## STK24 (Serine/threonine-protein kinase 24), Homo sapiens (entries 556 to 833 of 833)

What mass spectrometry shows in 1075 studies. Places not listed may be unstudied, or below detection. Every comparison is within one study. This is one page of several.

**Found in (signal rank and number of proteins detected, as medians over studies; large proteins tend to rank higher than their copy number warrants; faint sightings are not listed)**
* cerebellum; #2200 of 3900 (1 study)
* TEX cells; #2900 of 6800 (1 study)
* substantia nigra; #2600 of 5200 (1 study)
* CD3+ T cells; #2000 of 3100 (1 study)
* 22Rv1 cells; #2700 of 5600 (6 studies, 1400 to 3900)
* SKM-1 cells; #2800 of 6000 (1 study)
* neuroepithelial stem cells; #2000 of 3200 (1 study)
* 2102Ep cells; #2000 of 3200 (1 study)
* PeTa cells; #2200 of 3700 (1 study)
* UPMM2 cells; #2000 of 3000 (1 study)
* cultured cancer cells; #3300 of 8300 (1 study)
* RCC4 cells; #2900 of 6300 (1 study)
* QH cells; #2200 of 3500 (1 study)
* SK-N-SH cells (Homo sapiens with West Nile virus); #2100 of 3200 (1 study)
* liver; #2600 of 5000 (12 studies, middle half 2000 to 2900)
* ERα-CALUX cells; #2500 of 4700 (1 study)
* HPB-ALL cells; #2100 of 3200 (1 study)
* articular chondrocytes; #3100 of 7200 (1 study)
* SIG-M5 cells; #2800 of 5800 (1 study)
* SK-N-SH cells; #2100 of 3300 (1 study)
* DKFZ-BT66 cells; #2800 of 5700 (1 study)
* anterior lens capsule; #2700 of 5500 (1 study)
* dentate gyrus; #2600 of 4900 (1 study)
* cardiac organoids; #2600 of 5000 (2 studies, 2300 to 3000)
* breast; #2900 of 5900 (3 studies, 1700 to 3200)
* NCI-H838 cells; #2100 of 3100 (1 study)
* fibroblasts (Homo sapiens with Human betaherpesvirus 5); #3100 of 6900 (1 study)
* perirhinal cortex; #2600 of 4900 (1 study)
* PEER cells; #2200 of 3400 (1 study)
* NIH:OVCAR-3 cells; #2600 of 4900 (1 study)
* CD34+ hematopoietic stem/progenitor cells; #3100 of 7000 (1 study)
* cartilage chondrocytes; #2100 of 3100 (1 study)
* T-ALL cells; #3300 of 7500 (1 study)
* KG-1 cells; #2900 of 6000 (1 study)
* astrocytes (Homo sapiens with Severe acute respiratory syndrome coronavirus 2); #2800 of 5600 (1 study)
* pancreatic stellate cells; #2500 of 4200 (1 study)
* epidermis of skin equivalent; #2300 of 3700 (1 study)
* high-grade glioma; #2600 of 4600 (1 study)
* brainstem; #2400 of 4000 (1 study)
* ABC-1 cells; #2200 of 3300 (1 study)
* entorhinal cortex; #2700 of 4800 (1 study)
* Huh7 cells (Homo sapiens with MERS coronavirus); #3200 of 6900 (1 study)
* temporal lobe; #2400 of 3800 (1 study)
* HPNE cells; #2700 of 4900 (1 study)
* UPMM3 cells; #2200 of 3200 (1 study)
* right atrial appendage; #2400 of 3900 (1 study)
* ME-1 cells; #3000 of 5800 (1 study)
* OV231 cells; #3300 of 7200 (1 study)
* diffuse intrinsic pontine glioma cells; #2400 of 3800 (1 study)
* astrocytes; #2700 of 4800 (2 studies, 2500 to 2900)
* iPSC-derived cortical neurons; #2900 of 5500 (2 studies, 1700 to 4100)
* HEK293T cells (Homo sapiens with Severe acute respiratory syndrome coronavirus 2); #2800 of 5200 (1 study)
* PNT1A cells; #2900 of 5300 (1 study)
* tumor pericytes; #2900 of 5600 (1 study)
* mesangial cells; #3300 of 6800 (1 study)
* DAOY cells; #3000 of 5900 (2 studies, 1500 to 4600)
* tumor; #3100 of 6200 (1 study)
* astrocytes (Homo sapiens with Human immunodeficiency virus 1 with Severe acute respiratory syndrome coronavirus 2); #3000 of 5600 (1 study)
* bladder cancer cell lines; #2800 of 4900 (1 study)
* OE33 cells; #2400 of 3700 (1 study)
* HMy2.C1R cells; #3500 of 7700 (1 study)
* QBI-293 cells; #3400 of 7000 (1 study)
* H9 embryonic stem cells; #2700 of 4600 (1 study)
* thoracic aorta; #3300 of 6800 (1 study)
* olfactory mucosa; #2300 of 3300 (1 study)
* iPSC-derived astrocytes; #3300 of 6800 (4 studies, 2500 to 4000)
* LGG275 astrocytoma cells; #2900 of 5300 (1 study)
* CA1 region of hippocampus; #2900 of 5300 (1 study)
* MOLT-16 cells; #2300 of 3400 (1 study)
* bone marrow mesenchymal stem cells; #2600 of 4000 (3 studies, 1100 to 2800)
* CCRF-CEM cells; #2500 of 3600 (1 study)
* OCI-AML3 cells; #2700 of 4300 (3 studies, 2300 to 3000)
* C3A cells; #2400 of 3400 (1 study)
* Hep3B2.1-7 cells; #3300 of 6600 (1 study)
* skeletal muscle; #2700 of 4200 (3 studies, 1900 to 2800)
* stem cell-derived cardiomyocyte aggregates; #2600 of 4000 (1 study)
* iPSC-derived cardiac cells; #3400 of 6800 (1 study)
* patient-derived glioblastoma cells; #2700 of 4100 (1 study)
* peripheral blood leukemia cells; #3200 of 5600 (3 studies, 2900 to 3600)
* NCI-H2030 cells; #3300 of 6200 (1 study)
* HL-60 cells; #3200 of 5700 (3 studies, 2500 to 3300)
* CD34+ bone marrow cells; #2700 of 4100 (1 study)
* SiHa cells (Homo sapiens with Human papillomavirus type 16); #2700 of 3900 (1 study)
* iPSC-derived myoblasts; #3300 of 5700 (1 study)
* NCI-H929 cells; #4000 of 8500 (1 study)
* osteosarcoma cells; #3600 of 7100 (1 study)
* LM2 cells; #3800 of 7400 (1 study)
* HSMM-C3 cells; #2900 of 4100 (1 study)
* NB4 cells; #3500 of 6000 (1 study)
* MCF7 and T47D cells; #3900 of 7400 (1 study)
* Kasumi-1 cells; #3200 of 5000 (2 studies, 2200 to 4100)
* JHOC-5 cells; #3700 of 6900 (2 studies, 2400 to 5000)
* pelvis; #3300 of 5400 (1 study)
* MOLT-4 cells; #3600 of 6100 (1 study)
* synovial membrane; #3800 of 7000 (1 study)
* PLB-985 cells; #3500 of 5900 (1 study)
* bile duct; #3100 of 4600 (1 study)
* N/TERT-1 keratinocytes; #3800 of 6900 (1 study)
* skin tumor; #3700 of 6500 (1 study)
* OCI-AML5 cells; #3600 of 5900 (1 study)
* vertebra; #3500 of 5700 (1 study)
* SNU-423 cells; #3800 of 6600 (1 study)
* EOL-1 cells; #3600 of 5900 (1 study)
* T-REx-293 cells; #4500 of 8900 (1 study)
* Ewing sarcoma cells; #4100 of 7300 (1 study)
* THP-1 cells (Homo sapiens with Semliki Forest virus); #3300 of 4900 (1 study)
* AML blasts; #3600 of 5800 (2 studies, 3100 to 4200)
* MDA-MB-231-LM2 cells; #3600 of 5600 (1 study)
* hepatocytes; #3500 of 5200 (1 study)
* Huh7 cells (Homo sapiens with SARS coronavirus); #3900 of 6500 (1 study)
* choroid plexus organoids; #4000 of 6300 (1 study)
* K029A cells; #4100 of 6600 (1 study)
* A549 cells (Homo sapiens with Simian adenovirus Y25 with Severe acute respiratory syndrome coronavirus 2); #4000 of 6400 (1 study)
* stem cell-derived cerebral organoids; #3800 of 5600 (1 study)
* differentiated neural progenitor cells; #4000 of 5900 (1 study)
* iPSC-derived neural cells; #4700 of 8300 (1 study)
* iPSC-derived neuronal cells; #4700 of 7600 (1 study)
* mammary xenograft tumor (Homo sapiens with Mus musculus); #5100 of 8300 (1 study)
* LNCaP AI cells; #4700 of 6700 (1 study)
* HFFF2 cells (Homo sapiens with Human betaherpesvirus 5); #4700 of 6800 (1 study)

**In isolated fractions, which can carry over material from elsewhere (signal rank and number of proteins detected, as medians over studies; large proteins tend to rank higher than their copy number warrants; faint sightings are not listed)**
* bronchial epithelial cells, mucus; #280 of 4000 (1 study)
* nasal epithelial cells, mucus; #280 of 4000 (1 study)
* blood plasma, depleted of abundant proteins; #420 of 3500 (2 studies, 360 to 480)
* amniotic fluid, extracellular vesicles; #430 of 3400 (3 studies, 140 to 600)
* urine, extracellular vesicles; #310 of 1600 (2 studies, 300 to 320)
* LAPC-4 cells, extracellular vesicles; #600 of 5600 (1 study)
* MCF10A cells, extracellular vesicles; #370 of 2100 (1 study)
* glioma cells, extracellular vesicles; #260 of 980 (1 study)
* SW480 cells, extracellular vesicles; #340 of 1600 (2 studies, 210 to 470)
* BEAS-2B cells, nucleus; #580 of 3600 (1 study)
* BLaER1 cells, chromatin; #700 of 4800 (1 study)
* iPSC-derived astrocytes, extracellular vesicles; #630 of 3600 (1 study)
* WI-26 fibroblasts, culture medium; #560 of 2000 (1 study)
* trophectoderm stem cells, extracellular vesicles; #600 of 2300 (1 study)
* DOK cells, migrasomes; #620 of 2300 (1 study)
* fibroblasts, cytosol; #1100 of 6100 (1 study)
* iPSC-derived astrocytes, extracellular vesicles (Homo sapiens with JC polyomavirus); #830 of 3600 (1 study)
* fibroblasts, cytosol (Homo sapiens with Murine respirovirus); #1100 of 5900 (1 study)
* HCT116 cells, cytoplasm; #770 of 2700 (1 study)
* Jurkat cells, extracellular vesicles; #1000 of 4600 (1 study)
* BEAS-2B cells, cytoplasm; #930 of 3800 (1 study)
* HEK293T cells, extracellular vesicles; #1000 of 4200 (1 study)
* LS1034 cells, culture medium; #1300 of 5700 (1 study)
* HEK293T cells, REEP5-positive ER membrane vesicles; #1100 of 3700 (1 study)
* fibroblasts, organelles (Homo sapiens with Murine respirovirus); #1700 of 6700 (1 study)
* fibroblasts, nucleus (Homo sapiens with Murine respirovirus); #1800 of 6600 (1 study)
* fibroblasts, organelles; #1900 of 6700 (1 study)

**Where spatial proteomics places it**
* cytoplasm; MRC-5 cells, fibroblasts
* cytosol; HFFF2 cells, SGBS preadipocytes, A549 cells

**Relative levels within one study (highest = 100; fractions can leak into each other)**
* HCC1937 cells 100, HCC70 cells 64, HCC1954 cells 60, BT-549 cells 58, down to LCC2 cells 41
* HCC1937 cells 100, SUM185PE cells 63, MDA-MB-468 cells 55, BT-549 cells 52, down to HCC2157 cells 25
* foreskin fibroblasts 100, induced pluripotent stem cells 70, embryoid bodies 55
* foreskin fibroblasts 100, embryonic stem cells 65, embryoid bodies 50
* Caki-1 cells 100, Caki-2 cells 85, ACHN cells 60, A-498 cells 57, down to ECRF24 cells 17
* SET-2 cells 100, MM6 cells 87, HEL92.1.7 cells 78, KG-1a cells 73, down to Kasumi-1 cells 14
* TALL-104 cells 100, HPB-ALL cells 83, MN-60 cells 81, MOLT-13 cells 78, down to ALL-PO cells 34
* TT cells 100, SU.86.86 cells 82, KYSE-270 cells 60, COR-L24 cells 50
* fractions of trophectoderm stem cells: extracellular vesicles 100, whole 23
* CAL-33 cells 100, SK-N-AS cells 58, Jurkat cells 38, HEK293T cells 32
* Hep3B cells 100, SNU-387 cells 97, HuH-6 cells 85, PLC/PRF/5 cells 71, down to HLE cells 42
* A431 cells 100, SK-MEL-147 cells 69, LPS141 cells 67, BLM cells 50, down to Jurkat cells 35
* HPAC cells 100, Panc 10.05 cells 89, AsPC-1 cells 69, SW1990 cells 59, down to PANC-1 cells 25
* Hep3B cells 100, SNU-387 cells 96, Huh-6 cells 85, PH5CM-LTb1 cells 75, down to HLE cells 42
* GIN8 cells membranes 100, GIN31 cells membranes 87, GIN28 cells membranes 51, astrocytes membranes 45
* OVSAHO cells 100, SK-OV-3 cells 77, CaOV3 cells 58, A2780 cells 56, down to NIH:OVCAR-3 cells 30
* bone marrow reticulocytes 100, reticulocytes 77, red blood cells 23
* fractions of MDA-MB-231 cells: large extracellular vesicles 100, small extracellular vesicles 55, motile vesicles 46, blebbisomes 38

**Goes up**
* 24 h after induction vs uninduced, both DMSO vehicle [chromatin fraction of human BLaER1 cells]: 1.6× (n=3)
* SARS-CoV-2 infection (24 h) vs mock [human Calu-3 cells]: 1.4× (n=3)
* AAV5 triple transfection (72 h) vs mock transfection [human FreeStyle 293-F (HEK293) suspension cells]: 1.9× (n=3)
* day 17 of differentiation vs day 0 [human induced pluripotent stem cells differentiated into keratinocytes in culture]: 1.6× (n=5)
* basal-out suspension culture vs Matrigel culture, both in differentiation medium for 6 days [human jejunal enteroids derived from adult stem cells]: 1.8× (n=4)
* apical-out suspension culture vs Matrigel culture, both in differentiation medium for 6 days [human jejunal enteroids derived from adult stem cells]: 2.4× (n=4)
* MYLIP knockdown vs non-targeting control [lysosomes isolated by Lyso-IP from human K562 CRISPRi cells (total lysosomal extract)]: 1.3× (n=3)
* M1 macrophages vs monocytes [monocyte-derived myeloid cells from healthy human blood donors vs monocytes from healthy human blood donors]: 2.2× (n=3)
* M2 macrophages vs monocytes [monocyte-derived myeloid cells from healthy human blood donors vs monocytes from healthy human blood donors]: 2.4× (n=3)
* radioresistant OE33R vs parental radiosensitive OE33P [human OE33 oesophageal adenocarcinoma cells]: 1.7× (n=4)
* pancreatic ductal adenocarcinoma vs normal [formalin-fixed paraffin-embedded pancreas tissue from people]: 2× (n=9)
* 500 nM decitabine vs untreated [human SKOV3-IP1 ovarian cancer cells]: 1.5× (n=3)
* prostratin vs untreated [human U1 promonocytic cells latently infected with HIV-1]: 1.4× (n=3)

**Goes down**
* EBV infection (2 days) vs uninfected [primary B cells isolated from human peripheral blood and cultured]: 1.4× (n=3)
* EBV infection (4 days) vs uninfected [primary B cells isolated from human peripheral blood and cultured]: 1.5× (n=3)
* EBV infection (7 days) vs uninfected [primary B cells isolated from human peripheral blood and cultured]: 1.5× (n=3)
* EBV infection (14 days) vs uninfected [primary B cells isolated from human peripheral blood and cultured]: 1.5× (n=3)
* EBV infection (28 days) vs uninfected [primary B cells isolated from human peripheral blood and cultured]: 1.5× (n=3)
* adipogenic differentiation (14 days) vs undifferentiated [human bone marrow-derived mesenchymal stromal cells expanded in culture]: 2.4× (n=5)
* cortical organoids (BrainPhys medium) vs undifferentiated iPSCs [10-week cortical organoids differentiated from human induced pluripotent stem cells vs human induced pluripotent stem cells (UCLiOO017-A-1 line)]: 1.8× (n=3)
* 30 days of differentiation vs undifferentiated stem cells [human neocortex-derived neuroepithelial stem cell cultures]: 2× (n=3)
* 60 days of differentiation vs undifferentiated stem cells [human neocortex-derived neuroepithelial stem cell cultures]: 5.8× (n=3)
* 90 days of differentiation vs undifferentiated stem cells [human neocortex-derived neuroepithelial stem cell cultures]: 2.8× (n=3)
* 120 days of differentiation vs undifferentiated stem cells [human neocortex-derived neuroepithelial stem cell cultures]: 2.3× (n=2)
* rosiglitazone vs solvent control [adipocytes differentiated in culture from stromal vascular fraction cells of human subcutaneous adipose tissue]: 1.6× (n=7)
* embryoid body differentiation vs undifferentiated stem cells [embryoid bodies differentiated from human H9 embryonic stem cells vs human H9 embryonic stem cells]: 1.3× (n=3)
* E326K GCase overexpression vs empty vector [human Flp-In T-REx HEK293 cells inducibly expressing V5-FLAG-tagged GCase or empty vector]: 1.3× (n=2)
* L444P GCase overexpression vs empty vector [human Flp-In T-REx HEK293 cells inducibly expressing V5-FLAG-tagged GCase or empty vector]: 1.3× (n=2)
* MRPS31 knockout vs wild type [human HEK293 cells]: 2.1× (n=4)
* Torin2 (24 h) vs DMSO [human HMC3 microglial cells]: 2× (n=3)
* day 7 vs day 0 of differentiation [human imBMEP-A immortalized bone marrow erythroid progenitor cells]: 2.3× (n=8)
* Ngn2-induced neurons (18 days) vs hiPSCs [human hiPSC-derived Ngn2-induced neurons vs human hiPSCs]: 2.2× (n=2)
* day 1 vs day 0 of neuronal differentiation [H9 human embryonic stem cells differentiating into induced neurons by NGN2 induction]: 1.4× (n=2)
* day 2 vs day 0 of neuronal differentiation [H9 human embryonic stem cells differentiating into induced neurons by NGN2 induction]: 1.6× (n=2)
* day 4 vs day 0 of neuronal differentiation [H9 human embryonic stem cells differentiating into induced neurons by NGN2 induction]: 1.7× (n=2)
* day 6 vs day 0 of neuronal differentiation [H9 human embryonic stem cells differentiating into induced neurons by NGN2 induction]: 1.8× (n=2); this study has 3 more such comparisons
* day 14 of neuronal induction vs undifferentiated iPSCs [human iPSC-derived cells carrying doxycycline-inducible NGN2, cultured feeder-free]: 1.6× (n=3)
* iPSC 201B7 vs parental dermal fibroblasts [human induced pluripotent stem cells 201B7 vs human dermal fibroblasts HDF1388 in culture]: 2× (n=3)
* day 7 of differentiation vs day 0 iPSCs [human Ff-I01 iPSCs differentiated into hepatocyte-like cells in 2D culture]: 1.7× (n=3)
* day 9 of differentiation vs day 0 iPSCs [human Ff-I01 iPSCs differentiated into hepatocyte-like cells in 2D culture]: 1.5× (n=3)
* day 11 of differentiation vs day 0 iPSCs [human Ff-I01 iPSCs differentiated into hepatocyte-like cells in 2D culture]: 1.7× (n=3)
* day 13 of differentiation vs day 0 iPSCs [human Ff-I01 iPSCs differentiated into hepatocyte-like cells in 2D culture]: 1.9× (n=3)
* day 17 of differentiation vs day 0 iPSCs [human Ff-I01 iPSCs differentiated into hepatocyte-like cells in 2D culture]: 1.7× (n=2)
* differentiation day 3 (72 h) vs proliferating myoblasts (day -1) [immortalized human KM155C25 skeletal muscle satellite cells]: 1.4× (n=3)
* differentiation day 4 (96 h) vs proliferating myoblasts (day -1) [immortalized human KM155C25 skeletal muscle satellite cells]: 1.4× (n=3)
* hepatocellular carcinoma vs intrahepatic cholangiocarcinoma on normal liver [fresh-frozen tumour tissue from patients with liver or bile duct cancers]: 3.3× (n=6)
* LNCaP prostate cancer cells vs benign RWPE-1 cells, both in MEM [human LNCaP prostate cancer cells vs human RWPE-1 benign prostate epithelial cells]: 2.9× (n=3)
* radioresistant vs parental (radiosensitive) [human MDA-MB-231 triple-negative breast cancer cells]: 1.6× (n=3)
* formalin-fixed paraffin-embedded vs fresh frozen preservation [WHO grade I meningioma tumour tissue from patients]: 1.6× (n=8)
* FT709 (10 µM, 24 h) vs DMSO [human MiaPaCa-2 pancreatic cancer cells]: 1.5× (n=6)
* day 10 vs day 1 of differentiation, without IGF1 [primary human myotubes differentiated in culture from skeletal muscle myoblasts in serum-free medium]: 1.5× (n=4)
* erythrocytes vs circulating reticulocytes [human erythrocytes isolated from peripheral blood vs human circulating reticulocytes isolated from peripheral blood]: 2.6× (n=4)
* day 8 vs day 0 of neuronal induction, 2D culture [human ReNcell neural stem cells differentiated into neurons]: 1.4× (n=2)
* day 18 vs day 0 of neuronal induction, 2D culture [human ReNcell neural stem cells differentiated into neurons]: 1.4× (n=2)
* day 18 vs day 0 of neuronal induction, 3D culture [human ReNcell neural stem cells differentiated into neurons]: 1.3× (n=2)
* chronic vs acute stimulation at day 6 [in vitro stimulated primary human T cells]: 1.8× (n=3)
* chronic vs acute stimulation at day 8 [in vitro stimulated primary human T cells]: 1.9× (n=3)

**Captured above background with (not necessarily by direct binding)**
* XO44 probe vs no probe [XO44 kinase-probe pull-downs from human HEK293T cells]: 90× (n=2)
* Af1521 beads vs empty beads, with wild-type PARP14 expressed [Af1521 macrodomain pull-downs from human HEK293T cells expressing YFP-PARP14 vs empty control-bead pull-downs from human HEK293T cells expressing YFP-PARP14]: 4.3× (n=5, technical repeats)
* AKAP2 pull-down vs empty vector pull-down [Strep-Tactin pull-downs from human HEK293T cells]: quantified only in AKAP2 bait (n=3)
* probe 5a (2 µM, 1 h) vs DMSO [probe-labelled proteins enriched by NeutrAvidin pull-down from human Jurkat cells]: 2.6× (n=3)
* StcE E447D pull-down vs unenriched lysate [StcE E447D mucin pull-downs from human K562 leukemia cell lysate vs human K562 leukemia cell lysate]: 7.8× (n=3)
* FLAG-GFP PPP2R1A pull-down vs FLAG-GFP alone [FLAG-GFP tandem affinity purifications from human MCF10A cells]: quantified only in MCF10A PPP2R1A (n=3)
* FLAG-GFP PPP2R1A pull-down vs FLAG-GFP alone [FLAG-GFP tandem affinity purifications from human MDA-MB-231 cells]: quantified only in MDA PPP2R1A (n=3)
* XO44 probe vs DMSO without probe [streptavidin pull-downs from human MV4-11 cells]: quantified only in MV4-11 XO44 (n=2)
* XO44 probe vs no-probe vehicle [XO44 probe pull-downs from human MV4-11 cells]: 8.2× (n=2)
* XO44 probe vs DMSO without probe [streptavidin pull-downs from human RPE1 cells]: 630× (n=2)
* OB-b3 probe vs parent compound OB-b alone [streptavidin-type (NeutrAvidin) enrichment of probe-labelled proteins from human SJSA-1 cells]: quantified only in probe (n=4)

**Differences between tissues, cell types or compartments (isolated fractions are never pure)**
* late vs early endosomes, infected without amphotericin B [Homo sapiens A549 cells]: 1.7× lower (n=3)
* anion exchange early peak vs protein extract [guanidine-HCl extracts of thoracic aortic aneurysm tissue from patients]: 3.3× higher (n=3)
* P1 subpopulation vs unfractionated bulk sEVs [Homo sapiens cardiac progenitor cells extracellular vesicles]: 2.3× higher (n=4)
* P3 subpopulation vs unfractionated bulk sEVs [Homo sapiens cardiac progenitor cells extracellular vesicles]: 2.3× lower (n=4)
* nucleus vs cytosol, resting cells [Homo sapiens CD4+ T cells]: 1.5× lower (n=3)
* membrane/organelle fraction vs cytosol, resting cells [Homo sapiens CD4+ T cells]: 1.6× lower (n=3)
* isolated cerebral vessels vs bulk cortical tissue [cortical brain tissue of healthy adult humans]: 2.1× lower (n=4)
* heavy EVs vs small EVs [conditioned medium of human DiFi colorectal cancer cells grown in a 3D hollow-fiber bioreactor]: quantified only in Small EVs (n=4)
* non-vesicular fraction vs small EVs [conditioned medium of human DiFi colorectal cancer cells grown in a 3D hollow-fiber bioreactor]: quantified only in Small EVs (n=4)
* fibroblastic foci vs IPF alveoli [laser-capture microdissected formalin-fixed lung tissue from humans]: 2.8× higher (n=12)
* fibroblasts vs iPSCs [Homo sapiens]: 1.4× higher (n=3)
* foreskin fibroblasts vs H9 embryonic stem cells [Homo sapiens]: 1.5× higher (n=3)
* nuclear fraction vs cytoplasmic fraction [Homo sapiens HEK293F cells]: quantified only in cytoplasm input (n=4)
* hepatic stellate cells vs hepatocytes [Homo sapiens]: 4.3× higher (n=3)
* HLE cells vs PH5CH hepatocytes [Homo sapiens]: 1.5× lower (n=3)
* HT-29 cells vs iPSCs [Homo sapiens]: 1.5× higher (n=3)
* HUVECs vs iPSCs [Homo sapiens]: 2× higher (n=3)
* hiPS cells vs HEK293 cells, both carrying inducible KRAB-dCas9 [Homo sapiens]: 3.1× higher (n=3)
* neurites vs somata, wild-type ZNF804A [Homo sapiens iPSC-derived cortical neurons]: 1.8× higher (n=5)
* 100,000 g pellet vs 10,000 g pellet [extracellular vesicles from conditioned medium of human Jurkat cells]: 1.6× higher (n=3)
* KURAMOCHI vs OVSAHO cells [Homo sapiens]: 2× lower (n=6)
* KURAMOCHI vs NIHOVCAR3 cells [Homo sapiens]: 1.6× higher (n=6)
* liver sinusoidal endothelial cells vs hepatocytes [Homo sapiens]: 3.9× higher (n=3)
* nucleus vs cytosol [human neural stem cells]: 1.8× lower (n=4)
* stroma vs tumor epithelium [Homo sapiens]: 1.5× lower (n=15)
* PC3 vs 22RV1 cells, both vehicle controls in full medium [Homo sapiens]: 1.7× higher (n=2)
* small extracellular vesicles vs cell lysate [human SW480 colorectal cancer cells]: 12× higher (n=3)
* large extracellular vesicles vs cell lysate [human SW480 colorectal cancer cells]: 11× higher (n=3)
* small membrane-bound remnants vs cell lysate [human SW480 colorectal cancer cells]: 6.1× higher (n=3)
* small extracellular vesicles vs cell lysate [human SW620 colorectal cancer cells]: 6.7× higher (n=3)
* large extracellular vesicles vs cell lysate [human SW620 colorectal cancer cells]: 6.6× higher (n=3)
* small membrane-bound remnants vs cell lysate [human SW620 colorectal cancer cells]: 3.1× higher (n=3)
* extracellular vesicles vs whole cell lysate [Homo sapiens trophectoderm stem cells]: 4.7× higher (n=6)

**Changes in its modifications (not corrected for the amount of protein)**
* K38 acetylation (Q9Y6E0): HDAC3 knockout with catalytically inactive HDAC3 vs wild type [human HAP1 cells]: 1.4× lower (n=3)
* S315 phosphorylation (Q9Y6E0): CRP-XL (10 µg/ml, 5 min) vs resting [washed blood platelets from healthy adult volunteers]: 1.6× lower (n=5)
* S381 phosphorylation (Q9Y6E0): 10% serum (10 min) vs untreated [human cardiac myocytes (HCM) in culture]: 4.4× lower (n=4)
* T184 phosphorylation (Q9Y6E0): Salmonella infection (30 min) vs uninfected [human HCT116 cells]: 2× lower (n=3)
* T184 phosphorylation (Q9Y6E0): Salmonella infection for 2 h vs 30 min [human HCT116 cells]: 1.5× higher (n=3)
* T184 phosphorylation (Q9Y6E0): DYRK1A(WT)-SFB overexpression vs parental [human RPE-1 retinal pigment epithelial cells]: 1.5× higher (n=4)
* T184 phosphorylation (Q9Y6E0): kinase-dead DYRK1A(K188R)-SFB vs wild-type DYRK1A-SFB overexpression [human RPE-1 retinal pigment epithelial cells]: 1.6× lower (n=4)
* T190 phosphorylation (Q9Y6E0): 18 nM carfilzomib (24 h) vs DMSO [human MM.1S multiple myeloma cells]: 18× higher (n=3)
* T190 phosphorylation (Q9Y6E0): vvDD-IL2 vaccinia virus infection vs mock [human PANC-1 pancreatic carcinoma cells]: 1.7× lower (n=4)
* T190 phosphorylation (Q9Y6E0): kinase-dead DYRK1A(K188R)-SFB vs wild-type DYRK1A-SFB overexpression [human RPE-1 retinal pigment epithelial cells]: 1.8× lower (n=4)